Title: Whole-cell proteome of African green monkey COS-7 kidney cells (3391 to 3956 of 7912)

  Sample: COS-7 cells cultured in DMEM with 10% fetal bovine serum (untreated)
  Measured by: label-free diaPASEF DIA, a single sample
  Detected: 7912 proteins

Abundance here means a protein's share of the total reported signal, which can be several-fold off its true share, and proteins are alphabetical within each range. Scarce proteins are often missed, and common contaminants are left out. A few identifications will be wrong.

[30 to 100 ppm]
  A0A0D9QUL9, SH3KBP1 binding protein 1
  A0A0D9QVH0, DNA polymerase delta subunit 3
  A0A0D9QVW2, Signal induced proliferation associated 1 like 3
  A0A0D9QY38, Uncharacterized protein
  A0A0D9R291, Nucleolar MIF4G domain-containing protein 1
  A0A0D9R7N4, Structural maintenance of chromosomes protein 5
  A0A0D9R891, choline-phosphate cytidylyltransferase
  A0A0D9R8H8, BCL2 like 12
  A0A0D9R8S9, Protein phosphatase 1 regulatory inhibitor subunit 2
  A0A0D9RA19, NADP-dependent oxidoreductase domain-containing protein
  A0A0D9RDA3, Securin
  A0A0D9RE60, FAM21/CAPZIP domain-containing protein
  A0A0D9RFY6, ubiquitinyl hydrolase 1
  A0A0D9RGF3, Protein dpy-30 homolog
  A0A0D9RGJ9, PX domain-containing protein
  A0A0D9RNI3, Phosphatidylinositol transfer protein alpha isoform
  A0A0D9RPJ8, G-patch domain-containing protein
  A0A0D9RQC9, Protein kinase domain-containing protein
  A0A0D9RQE4, Neuronal calcium sensor 1
  A0A0D9RRJ5, Uncharacterized protein
  A0A0D9RS61, Rab11 family-interacting protein 5
  A0A0D9RT56, General transcription factor IIH subunit
  A0A0D9RYW0, GPALPP motifs-containing protein 1
  A0A0D9RZQ8, Regulation of nuclear pre-mRNA domain containing 2
  A0A0D9RZY6, POM121 transmembrane nucleoporin C
  A0A0D9S146, SCY1 like pseudokinase 2
  A0A0D9S148, Protein capicua homolog-like C-terminal tri-helical domain-containing protein
  A0A0D9S1W9, SH3 domain-containing protein
  A0A0D9S558, Protein misato homolog 1
  A0A0D9S6H2, Ragulator complex protein LAMTOR5
  A0A0D9S941, Large ribosomal subunit protein bL35m
  A0A0D9SBF3, E3 ubiquitin-protein ligase RNF126
  A0A0D9SBF6, PDZ domain-containing protein
  A0A0D9SBL1, WD repeat-containing protein 82
  A0A0D9SBZ2, Mitochondrial import inner membrane translocase subunit TIM17
  A0A0D9SD64, CSD domain-containing protein
  A0A0D9SDU5, Large ribosomal subunit protein uL14m
  AATF, Apoptosis antagonizing transcription factor
  ABCB7, Iron-sulfur clusters transporter ABCB7, mitochondrial
  ABCC4, Multidrug resistance-associated protein 4
  ABHD10, Palmitoyl-protein thioesterase ABHD10, mitochondrial
  ABI2, Abl interactor 2
  ABRAXAS2, Abraxas 2, BRISC complex subunit
  ACBD6, Acyl-CoA-binding domain-containing protein 6
  ACSS2, Acetyl-coenzyme A synthetase, cytoplasmic
  ADARB1, Adenosine deaminase RNA specific B1
  ADD3, Adducin 3
  ADPGK, ADP-dependent glucokinase
  AKAP8, A-kinase anchoring protein 8
  AKAP8L, A-kinase anchoring protein 8 like
  AKR7L, Aldo-keto reductase family 7 like (gene/pseudogene)
  ANAPC2, Anaphase-promoting complex subunit 2
  ANAPC4, Anaphase-promoting complex subunit 4
  ANAPC5, Anaphase-promoting complex subunit 5
  ANKRD13A, Ankyrin repeat domain 13A
  ANO6, Anoctamin
  APPL1, DCC-interacting protein 13-alpha
  ARFIP2, ADP ribosylation factor interacting protein 2
  ARID1B, AT-rich interaction domain 1B
  ARL2, ADP-ribosylation factor-like protein 2
  ARMC10, Armadillo repeat-containing protein 10
  ARMC6, Armadillo repeat-containing protein 6
  ASH2L, ASH2 like, histone lysine methyltransferase complex subunit
  ASPM, Abnormal spindle-like microcephaly-associated protein homolog
  ATG16L1, Autophagy-related protein 16-1
  ATPAF1, ATP synthase mitochondrial F1 complex assembly factor 1
  ATPAF2, ATP synthase mitochondrial F1 complex assembly factor 2
  BABAM1, BRISC and BRCA1-A complex member 1
  BABAM2, BRISC and BRCA1-A complex member 2
  BAIAP2L1, BAR/IMD domain-containing adapter protein 2-like 1
  BARD1, BRCA1-associated RING domain protein 1
  BCAP29, B-cell receptor-associated protein
  BCAR1, Breast cancer anti-estrogen resistance protein 1
  BCKDK, Protein-serine/threonine kinase
  BMI1, Polycomb complex protein BMI-1
  BMPR2, Bone morphogenetic protein receptor type-2
  BOD1L1, Biorientation of chromosomes in cell division 1 like 1
  BOLA1, BolA-like protein 1
  BPNT2, Golgi-resident adenosine 3',5'-bisphosphate 3'-phosphatase
  BRD1, Bromodomain containing 1
  C1GALT1, Glycoprotein-N-acetylgalactosamine 3-beta-galactosyltransferase 1
  C1orf35, Chromosome 1 open reading frame 35
  C8orf33, Chromosome 8 open reading frame 33
  CALCOCO1, Calcium-binding and coiled-coil domain-containing protein 1
  CAMK2G, calcium/calmodulin-dependent protein kinase
  CANT1, Soluble calcium-activated nucleotidase 1
  CARMIL1, Capping protein regulator and myosin 1 linker 1
  CASP7, Caspase 7
  CBL, E3 ubiquitin-protein ligase CBL
  CBX2, Chromobox 2
  CBX4, Chromobox 4
  CCDC43, Coiled-coil domain-containing protein 43
  CCDC50, Coiled-coil domain containing 50
  CCDC86, Coiled-coil domain-containing protein 86
  CCDC9, Coiled-coil domain containing 9
  CCDC93, Coiled-coil domain-containing protein 93
  CCNA2, Cyclin-A2
  CCNH, Cyclin-H
  CD109, CD109 molecule
  CD58, CD58 molecule
  CDC16, Cell division cycle 16
  CDC23, Cell division cycle protein 23 homolog
  CDC40, Pre-mRNA-processing factor 17
  CDC42BPB, CDC42 binding protein kinase beta
  CDCA5, Cell division cycle associated 5
  CDK2AP1, Cyclin-dependent kinase 2-associated protein
  CDK5RAP3, CDK5 regulatory subunit associated protein 3
  CDKN1A, Cyclin-dependent kinase inhibitor 1
  CENPX, Centromere protein X
  CHAMP1, Chromosome alignment-maintaining phosphoprotein 1
  CHD1L, Chromodomain-helicase-DNA-binding protein 1-like
  CHKA, Ethanolamine kinase
  CHORDC1, Cysteine and histidine-rich domain-containing protein 1
  CHPT1, Cholinephosphotransferase 1
  CIAO1, Probable cytosolic iron-sulfur protein assembly protein CIAO1
  CIAO2A, Cytosolic iron-sulfur assembly component 2A
  CIAO2B, Cytosolic iron-sulfur assembly component 2B
  CIR1, Corepressor interacting with RBPJ, CIR1
  CLCN7, Chloride channel protein
  CNOT11, CCR4-NOT transcription complex subunit 11
  CNOT7, poly(A)-specific ribonuclease
  COG6, Conserved oligomeric Golgi complex subunit 6
  COIL, Coilin
  COL11A1, Collagen type XI alpha 1 chain
  COMMD6, COMM domain-containing protein 6
  COMTD1, Catechol-O-methyltransferase domain containing 1
  COQ5, 2-methoxy-6-polyprenyl-1,4-benzoquinol methylase, mitochondrial
  COQ9, Ubiquinone biosynthesis protein
  CPSF4, Cleavage and polyadenylation specificity factor subunit 4
  CREG1, Cellular repressor of E1A stimulated genes 1
  CTCF, Transcriptional repressor CTCF
  CTPS2, CTP synthase
  CTSZ, Cathepsin Z
  CTTNBP2NL, CTTNBP2 N-terminal like
  CYBA, Cytochrome b-245 light chain
  CYBRD1, Plasma membrane ascorbate-dependent reductase CYBRD1
  DARS2, Aspartate--tRNA ligase, mitochondrial
  DAXX, Death domain-associated protein 6
  DDRGK1, DDRGK domain-containing protein 1
  DDX28, Probable ATP-dependent RNA helicase DDX28
  DHRS4, Dehydrogenase/reductase 4
  DHX35, Probable ATP-dependent RNA helicase DHX35
  DHX37, DEAH-box helicase 37
  DHX38, Pre-mRNA-splicing factor ATP-dependent RNA helicase PRP16
  DNAAF10, Dynein axonemal assembly factor 10
  DNAJC17, DnaJ homolog subfamily C member 17
  DOCK5, Dedicator of cytokinesis 5
  DOHH, Deoxyhypusine hydroxylase
  DOLPP1, Dolichyldiphosphatase
  DPH2, 2-(3-amino-3-carboxypropyl)histidine synthase subunit 2
  DPP9, dipeptidyl-peptidase IV
  DTL, Denticleless protein homolog
  DUS3L, tRNA-dihydrouridine(47) synthase
  DYRK1A, Dual specificity tyrosine-phosphorylation-regulated kinase 1A
  EARS2, Nondiscriminating glutamyl-tRNA synthetase EARS2, mitochondrial
  ECHDC2, Enoyl-CoA hydratase domain containing 2
  ECT2, Protein ECT2
  EHMT1, [histone H3]-lysine(9) N-methyltransferase
  EHMT2, [histone H3]-lysine(9) N-methyltransferase
  EIF4E2, Eukaryotic translation initiation factor 4E type 2
  ELL, Elongation factor for RNA polymerase II
  ELOA, Elongin-A
  ELP2, Elongator complex protein 2
  EML3, Echinoderm microtubule-associated protein-like 3
  EMX2, Empty spiracles homeobox 2
  ERAP1, Aminopeptidase
  ERI3, ERI1 exoribonuclease 3
  ETFDH, Electron transfer flavoprotein-ubiquinone oxidoreductase
  EXOC2, Exocyst complex component 2
  EXOC3, Exocyst complex component 3
  EXOSC1, Exosome complex component CSL4
  EXOSC9, Exosome complex component RRP45
  EZH2, Histone-lysine N-methyltransferase EZH2
  F11R, Junctional adhesion molecule A
  F13A1, Coagulation factor XIII A chain
  FAM111A, FAM111 trypsin like peptidase A
  FAM20B, FAM20B glycosaminoglycan xylosylkinase
  FAM234A, Protein FAM234A
  FAM3C, FAM3 metabolism regulating signaling molecule C
  FAM91A1, Family with sequence similarity 91 member A1
  FAM98C, Family with sequence similarity 98 member C
  FAR1, Fatty acyl-CoA reductase
  FBXO34, F-box protein 34
  FHL3, Four and a half LIM domains protein 3
  FKBP15, peptidylprolyl isomerase
  FKBP1A, peptidylprolyl isomerase
  FLVCR1, Choline/ethanolamine transporter FLVCR1
  FLYWCH2, FLYWCH family member 2
  FNDC3A, Fibronectin type-III domain-containing protein 3A
  FOCAD, Focadhesin
  FOSL2, FOS like 2, AP-1 transcription factor subunit
  FRMD8, FERM domain-containing protein 8
  FUCA2, Alpha-L-fucosidase
  FXN, Frataxin, mitochondrial
  FYCO1, FYVE and coiled-coil domain-containing protein 1
  G6PC3, Glucose-6-phosphatase
  GATB, Glutamyl-tRNA(Gln) amidotransferase subunit B, mitochondrial
  GDF15, Growth/differentiation factor 15
  GET4, Guided entry of tail-anchored proteins factor 4
  GINS3, DNA replication complex GINS protein PSF3
  GIT1, GIT ArfGAP 1
  GJC1, Gap junction protein
  GLIPR2, Golgi-associated plant pathogenesis-related protein 1
  GNA12, G protein subunit alpha 12
  GOLGA2, Golgin A2
  GOLGA4, Golgin A4
  GPAT4, Glycerol-3-phosphate acyltransferase 4
  GPR107, G protein-coupled receptor 107
  GSKIP, GSK3B interacting protein
  HABP4, Hyaluronan binding protein 4
  HAUS8, HAUS augmin like complex subunit 8
  HECTD3, E3 ubiquitin-protein ligase HECTD3
  HINT2, Histidine triad nucleotide binding protein 2
  HOGA1, 4-hydroxy-2-oxoglutarate aldolase, mitochondrial
  HPS6, Hermansky-Pudlak syndrome 6 protein homolog
  HS1BP3, HCLS1-binding protein 3
  HSD17B8, (3R)-3-hydroxyacyl-CoA dehydrogenase
  HTATSF1, 17S U2 SnRNP complex component HTATSF1
  HTRA1, Serine protease HTRA1
  HTRA2, Serine protease HTRA2, mitochondrial
  HTT, Huntingtin
  IAH1, Isoamyl acetate-hydrolyzing esterase 1 homolog
  IFRD1, Interferon-related developmental regulator 1
  IFT27, Intraflagellar transport protein 27 homolog
  IGSF8, Immunoglobulin superfamily member 8
  IL6ST, Interleukin-6 receptor subunit beta
  ILVBL, 2-hydroxyacyl-CoA lyase 2
  IMPA2, Inositol-1-monophosphatase
  INO80C, INO80 complex subunit C
  INTS10, Integrator complex subunit 10
  INTS12, Integrator complex subunit 12
  INTS13, Integrator complex subunit 13
  INTS7, Integrator complex subunit 7
  INTS9, Integrator complex subunit 9
  IQGAP2, IQ motif containing GTPase activating protein 2
  IRF2BP1, Interferon regulatory factor 2 binding protein 1
  ISCA1, Iron-sulfur cluster assembly 1 homolog, mitochondrial
  ITGA1, Integrin alpha-1
  ITSN1, Intersectin-1
  JMY, Junction mediating and regulatory protein, p53 cofactor
  KDM2B, Lysine-specific demethylase 2B
  KIF20A, Kinesin-like protein
  KIF20B, Kinesin family member 20B
  KIN, DNA/RNA-binding protein KIN17
  KLC2, Kinesin light chain
  KLHL26, Kelch like family member 26
  KMT2A, Histone-lysine N-methyltransferase
  L1CAM, Neural cell adhesion molecule L1
  LAMA5, Laminin subunit alpha-5
  LCP1, Lymphocyte cytosolic protein 1
  LETMD1, LETM1 domain containing 1
  LGALS8, Galectin
  LMF2, Lipase maturation factor
  LMO7, LIM domain 7
  LPGAT1, Lysophosphatidylglycerol acyltransferase 1
  LRRC8C, Volume-regulated anion channel subunit LRRC8C
  LRRC8E, Volume-regulated anion channel subunit LRRC8E
  LSM14B, LSM family member 14B
  LSR, Lipolysis stimulated lipoprotein receptor
  LZIC, Protein LZIC
  LZTFL1, Leucine zipper transcription factor-like protein 1
  MAFF, MAF bZIP transcription factor F
  MAIP1, Matrix AAA peptidase interacting protein 1
  MALSU1, Mitochondrial assembly of ribosomal large subunit protein 1
  MAN1A2, alpha-1,2-Mannosidase
  MAOA, Amine oxidase
  MAP2K4, Dual specificity mitogen-activated protein kinase kinase 4
  MAPK7, Mitogen-activated protein kinase
  MAPK8, Stress-activated protein kinase JNK
  MAPKAPK2, non-specific serine/threonine protein kinase
  MARK2, Serine/threonine-protein kinase MARK2
  MARK3, MAP/microtubule affinity-regulating kinase 3
  MCFD2, Multiple coagulation factor deficiency 2, ER cargo receptor complex subunit
  MED12, Mediator complex subunit 12
  MED16, Mediator of RNA polymerase II transcription subunit 16
  MED17, Mediator of RNA polymerase II transcription subunit 17
  MED25, Mediator of RNA polymerase II transcription subunit 25
  MEMO1, Protein MEMO1
  METTL26, Methyltransferase-like 26
  METTL9, Methyltransferase 9, His-X-His N1(pi)-histidine
  MICALL1, MICAL-like protein 1
  MICU1, Calcium uptake protein 1, mitochondrial
  MINDY3, Ubiquitin carboxyl-terminal hydrolase MINDY
  MIS18BP1, Mis18-binding protein 1
  MIX23, Protein MIX23
  MLH1, DNA mismatch repair protein MLH1
  MLLT1, MLLT1 super elongation complex subunit
  MOB2, MOB kinase activator 2
  MOCS2, Molybdopterin synthase catalytic subunit
  MON2, Protein MON2 homolog
  MORC3, MORC family CW-type zinc finger 3
  MPI, Mannose-6-phosphate isomerase
  MRI1, Methylthioribose-1-phosphate isomerase
  MRM2, rRNA methyltransferase 2, mitochondrial
  MRPL42, Large ribosomal subunit protein mL42
  MRPS35, Mitochondrial ribosomal protein S35
  MSL2, E3 ubiquitin-protein ligase MSL2
  MTA3, Metastasis-associated protein MTA3
  MTFR2, Mitochondrial fission regulator
  MTMR10, Myotubularin-related protein 10
  MTMR2, Phosphatidylinositol-3,5-bisphosphate 3-phosphatase MTMR2
  MYLK, Myosin light chain kinase, smooth muscle
  MYO5A, Unconventional myosin-Va
  MYO9B, Myosin IXB
  NAA30, N-alpha-acetyltransferase 30
  NAB2, NGFI-A binding protein 2
  NAGLU, Alpha-N-acetylglucosaminidase
  NCAPD3, Condensin-2 complex subunit D3
  NCOA3, Nuclear receptor coactivator
  NDC1, Nucleoporin NDC1
  NDC80, Kinetochore protein NDC80
  NECAP1, Adaptin ear-binding coat-associated protein 1
  NECTIN2, Nectin cell adhesion molecule 2
  NEDD4L, HECT-type E3 ubiquitin transferase
  NELFCD, Negative elongation factor complex member C/D
  NEMP1, Nuclear envelope integral membrane protein 1
  NFATC2IP, NFATC2-interacting protein
  NFIB, Nuclear factor 1
  NFKB2, Nuclear factor NF-kappa-B p100 subunit
  NIT2, Omega-amidase NIT2
  NKIRAS2, NF-kappa-B inhibitor-interacting Ras-like protein 2
  NLRX1, NLR family member X1
  NME3, Nucleoside diphosphate kinase
  NME7, Nucleoside diphosphate kinase homolog 7
  NOP9, NOP9 nucleolar protein
  NRF1, Nuclear respiratory factor 1
  NSL1, NSL1 component of MIS12 kinetochore complex
  NUDCD3, NudC domain-containing protein 3
  NUDT16L1, Tudor-interacting repair regulator protein
  NUDT19, Acyl-coenzyme A diphosphatase NUDT19
  NXT1, NTF2-related export protein
  OCIAD2, OCIA domain containing 2
  OPLAH, 5-oxoprolinase, ATP-hydrolysing
  ORC1, Origin recognition complex subunit 1
  OSBP, Oxysterol-binding protein
  OTUD4, OTU domain-containing protein 4
  OTULIN, OTU deubiquitinase with linear linkage specificity
  P2RX4, P2X purinoceptor
  P3H2, procollagen-proline 3-dioxygenase
  P4HTM, Transmembrane prolyl 4-hydroxylase
  PAIP2, Polyadenylate-binding protein-interacting protein 2
  PAOX, Peroxisomal N(1)-acetyl-spermine/spermidine oxidase
  PAPOLG, polynucleotide adenylyltransferase
  PARS2, Probable proline--tRNA ligase, mitochondrial
  PBRM1, Protein polybromo-1
  PCLAF, PCNA-associated factor
  PDCD2, Programmed cell death protein 2
  PDCL, Phosducin-like protein
  PDE6D, Retinal rod rhodopsin-sensitive cGMP 3',5'-cyclic phosphodiesterase subunit delta
  PDE9A, Phosphodiesterase
  PDIA5, Protein disulfide-isomerase A5
  PEX11B, Peroxisomal biogenesis factor 11 beta
  PHF14, PHD finger protein 14
  PHF8, Histone lysine demethylase PHF8
  PI4KA, Phosphatidylinositol 4-kinase alpha
  PI4KB, Phosphatidylinositol 4-kinase beta
  PIGG, GPI ethanolamine phosphate transferase 2
  PIGK, GPI-anchor transamidase
  PKP3, Plakophilin-3
  PKP4, Plakophilin 4
  PLAA, Phospholipase A-2-activating protein
  PLAAT3, Phospholipase A and acyltransferase 3
  PLEKHA7, Pleckstrin homology domain containing A7
  PLEKHO2, Pleckstrin homology domain containing O2
  PLRG1, Pleiotropic regulator 1
  PMF1, Polyamine modulated factor 1
  PML, Protein PML
  POLG, DNA polymerase subunit gamma-1
  POLR1E, RNA polymerase I subunit E
  POLR2G, DNA-directed RNA polymerase subunit
  POLR2I, DNA-directed RNA polymerase subunit
  POMP, Proteasome maturation protein
  POMT2, Dolichyl-phosphate-mannose--protein mannosyltransferase
  POP1, POP1 homolog, ribonuclease P/MRP subunit
  PPIP5K2, Inositol hexakisphosphate and diphosphoinositol-pentakisphosphate kinase
  PPME1, Protein phosphatase methylesterase 1
  PPP1R12C, Protein phosphatase 1 regulatory subunit
  PPP1R9A, Neurabin-1
  PPP3R1, Protein phosphatase 3 regulatory subunit B, alpha
  PRCP, Lysosomal Pro-X carboxypeptidase
  PRDM2, PR domain zinc finger protein 2
  PRKAB1, 5'-AMP-activated protein kinase subunit beta-1
  PRKAR2B, Protein kinase cAMP-dependent type II regulatory subunit beta
  PRMT7, Protein arginine N-methyltransferase
  PRPF18, Pre-mRNA-splicing factor 18
  PSMG3, Proteasome assembly chaperone 3
  PTCD1, Pentatricopeptide repeat-containing protein 1, mitochondrial
  PTCD2, Pentatricopeptide repeat-containing protein 2, mitochondrial
  PUDP, Pseudouridine-5'-phosphatase
  PYCR3, Pyrroline-5-carboxylate reductase
  QTRT2, Queuine tRNA-ribosyltransferase accessory subunit 2
  RAB22A, RAB22A, member RAS oncogene family
  RAB27A, small monomeric GTPase
  RAB29, Ras-related protein Rab
  RAB3A, Ras-related protein Rab-3
  RAB3GAP1, Rab3 GTPase-activating protein catalytic subunit
  RABEP2, Rab GTPase-binding effector protein 2
  RABGAP1, Rab GTPase-activating protein 1
  RABL3, Rab-like protein 3
  RALGAPB, Ral GTPase-activating protein subunit beta
  RANBP9, RAN binding protein 9
  RBBP5, Retinoblastoma-binding protein 5
  RBM23, RNA binding motif protein 23
  RBM7, RNA-binding protein 7
  RBMS1, RNA binding motif single stranded interacting protein 1
  RBMX2, RNA-binding motif protein, X-linked 2
  RDH13, NADP-retinol dehydrogenase
  RELCH, RAB11-binding protein RELCH
  REPS1, RALBP1 associated Eps domain containing 1
  RETREG3, Reticulophagy regulator family member 3
  REXO2, Oligoribonuclease, mitochondrial
  RFK, Riboflavin kinase
  RFX5, Regulatory factor X5
  RHOBTB3, Rho-related BTB domain-containing protein 3
  RIN1, Ras and Rab interactor 1
  RING1, E3 ubiquitin-protein ligase RING1
  RIOK2, non-specific serine/threonine protein kinase
  RIPK2, Receptor-interacting serine/threonine-protein kinase 2
  RNASEH2C, Ribonuclease H2 subunit C
  RNF149, Ring finger protein 149
  RNF20, E3 ubiquitin protein ligase
  RPL22L1, Ribosomal protein L22 like 1
  RPP38, Ribonuclease P protein subunit p38
  RPUSD2, Pseudouridylate synthase RPUSD2
  RRP7A, Ribosomal RNA-processing protein 7 homolog A
  RUFY1, RUN and FYVE domain-containing protein 1
  RUNX1, Runt-related transcription factor
  S100A1, Protein S100
  SAP130, Sin3A associated protein 130
  SCIN, Scinderin
  SCRN3, Secernin 3
  SDC1, Syndecan
  SDF4, 45 kDa calcium-binding protein
  SEC23B, Protein transport protein SEC23
  SEPSECS, O-phosphoseryl-tRNA(Sec) selenium transferase
  SETD3, protein-histidine N-methyltransferase
  SFSWAP, Splicing factor, suppressor of white-apricot homolog
  SGPP1, Sphingosine-1-phosphate phosphatase 1
  SH2D4A, SH2 domain containing 4A
  SIKE1, Suppressor of IKBKE 1
  SIRT2, NAD-dependent protein deacetylase
  SLC12A4, Solute carrier family 12 member 4
  SLC12A9, Solute carrier family 12 member 9
  SLC25A12, Solute carrier family 25 member 12
  SLC27A4, Long-chain-fatty-acid--CoA ligase
  SLC33A1, Acetyl-coenzyme A transporter 1
  SLC39A1, Solute carrier family 39 member 1
  SLC4A1AP, Solute carrier family 4 member 1 adaptor protein
  SLC4A7, Anion exchange protein
  SMAP2, Small ArfGAP2
  SMG8, Nonsense-mediated mRNA decay factor SMG8
  SMG9, Nonsense-mediated mRNA decay factor SMG9
  SMTN, Smoothelin
  SNAPIN, SNARE-associated protein Snapin
  SNF8, Vacuolar-sorting protein SNF8
  SOAT1, O-acyltransferase
  SORBS2, Sorbin and SH3 domain containing 2
  SORD, Sorbitol dehydrogenase
  SPART, Spartin
  SPATS2L, Spermatogenesis associated serine rich 2 like
  SPEN, Msx2-interacting protein
  SPG21, Maspardin
  SPPL2B, Signal peptide peptidase-like 2B
  SPRYD4, SPRY domain-containing protein 4
  SPRYD7, SPRY domain-containing protein 7
  SRCAP, Snf2 related CREBBP activator protein
  SRFBP1, Serum response factor-binding protein 1
  SS18, SS18 subunit of BAF chromatin remodeling complex
  SSNA1, SS nuclear autoantigen 1
  STAMBP, STAM-binding protein
  STEAP3, STEAP3 metalloreductase
  STK11IP, Serine/threonine-protein kinase 11-interacting protein
  STK38, non-specific serine/threonine protein kinase
  STK38L, non-specific serine/threonine protein kinase
  STRN3, Striatin-3
  STX5, Syntaxin-5
  STX8, Syntaxin-8
  STXBP3, Syntaxin-binding protein 3
  SVIL, Supervillin
  SWAP70, Switch-associated protein 70
  SYNJ2, Synaptojanin-2
  SYNM, Synemin
  TAMM41, Phosphatidate cytidylyltransferase, mitochondrial
  TAP1, Antigen peptide transporter 1
  TAPT1, Transmembrane anterior posterior transformation 1
  TBP, TATA-box binding protein
  TBPL1, TATA box-binding protein-like 1
  TCAF1, TRPM8 channel associated factor 1
  TCF25, Transcription factor 25
  TELO2, Telomere length regulation protein TEL2 homolog
  THBS3, Thrombospondin-3
  THEM4, Acyl-coenzyme A thioesterase THEM4
  THEM6, Protein THEM6
  THOC7, THO complex subunit 7
  THUMPD3, tRNA (guanine(6)-N(2))-methyltransferase THUMP3
  TIGAR, Fructose-2,6-bisphosphatase TIGAR
  TIMELESS, Timeless circadian regulator
  TLE3, TLE family member 3, transcriptional corepressor
  TLN2, Talin 2
  TM9SF1, Transmembrane 9 superfamily member
  TMED1, Transmembrane p24 trafficking protein 1
  TMED8, Transmembrane p24 trafficking protein family member 8
  TMEM263, Transmembrane protein 263
  TMEM30A, Cell cycle control protein 50A
  TMEM41A, Transmembrane protein 41A
  TMEM70, Transmembrane protein 70
  TNFAIP3, Tumor necrosis factor alpha-induced protein 3
  TOR1A, Torsin-1A
  TOX4, TOX high mobility group box family member 4
  TRAPPC4, Trafficking protein particle complex subunit
  TRAPPC8, Trafficking protein particle complex subunit 8
  TRIM26, Tripartite motif-containing protein 26
  TRIM33, E3 ubiquitin-protein ligase TRIM33
  TRIM47, E3 ubiquitin-protein ligase TRIM47
  TRIO, non-specific serine/threonine protein kinase
  TRIOBP, TRIO and F-actin binding protein
  TRIP11, Thyroid hormone receptor interactor 11
  TRIP4, Activating signal cointegrator 1
  TRMT6, tRNA (adenine(58)-N(1))-methyltransferase non-catalytic subunit TRM6
  TRMT61A, tRNA (adenine(58)-N(1))-methyltransferase catalytic subunit TRMT61A
  TRNT1, CCA tRNA nucleotidyltransferase 1, mitochondrial
  TRUB1, Pseudouridylate synthase TRUB1
  TUBGCP3, Tubulin gamma complex component 3
  TUFT1, Tuftelin 1
  TXLNA, Taxilin alpha
  UACA, Uveal autoantigen with coiled-coil domains and ankyrin repeats
  UBE2G1, Ubiquitin-conjugating enzyme E2 G1
  UBE2Q1, E2 ubiquitin-conjugating enzyme
  UBP1, Upstream-binding protein 1
  UBR5, E3 ubiquitin-protein ligase UBR5
  UBXN6, UBX domain-containing protein 6
  UGGT2, UDP-glucose ceramide glucosyltransferase-like 1
  UQCC6, Ubiquinol-cytochrome c reductase complex assembly factor 6
  URB2, URB2 ribosome biogenesis homolog
  UTP11, U3 small nucleolar RNA-associated protein 11
  UTP23, rRNA-processing protein UTP23 homolog
  UXT, Protein UXT
  VCPIP1, Deubiquitinating protein VCPIP1
  VPS26B, VPS26 retromer complex component B
  VPS35L, VPS35 endosomal protein-sorting factor-like
  VPS39, VPS39 subunit of HOPS complex
  VPS51, Vacuolar protein sorting-associated protein 51 homolog
  VPS52, Vacuolar protein sorting-associated protein 52 homolog
  VPS72, Vacuolar protein sorting-associated protein 72 homolog
  VWA8, von Willebrand factor A domain-containing protein 8
  WDR26, WD repeat-containing protein 26
  WDR37, WD repeat-containing protein 37
  WDR6, tRNA (34-2'-O)-methyltransferase regulator WDR6
  WDR74, WD repeat-containing protein 74
  XPC, p125
  XPNPEP3, Xaa-Pro aminopeptidase 3
  XXYLT1, Xyloside xylosyltransferase 1
  YTHDF1, YTH domain-containing family protein
  YY1, YY1 transcription factor
  ZC3H18, Zinc finger CCCH-type containing 18
  ZC3H7B, Zinc finger CCCH-type containing 7B
  ZC3HC1, Zinc finger C3HC-type containing 1
  ZFAND3, AN1-type zinc finger protein 3
  ZFHX4, Zinc finger homeobox protein 4
  ZMAT2, Zinc finger matrin-type protein 2
  ZMYM2, Zinc finger MYM-type containing 2
  ZNF106, Zinc finger protein 106
  ZNF280C, Zinc finger protein 280C
  ZNF428, Zinc finger protein 428
  ZNF579, Zinc finger protein 579
  ZNF768, Zinc finger protein 768